# MGAL_10B004483 (Isocitrate dehydrogenase), Mytilus galloprovincialis [I1VYX3]

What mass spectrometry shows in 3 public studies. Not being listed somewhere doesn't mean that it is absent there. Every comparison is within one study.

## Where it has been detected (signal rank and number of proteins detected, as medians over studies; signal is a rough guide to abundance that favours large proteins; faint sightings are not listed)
* oocytes — #15 of 2700 (1 study)
* gill — #38 of 3600 (1 study)
* hemocytes — #150 of 1100 (1 study)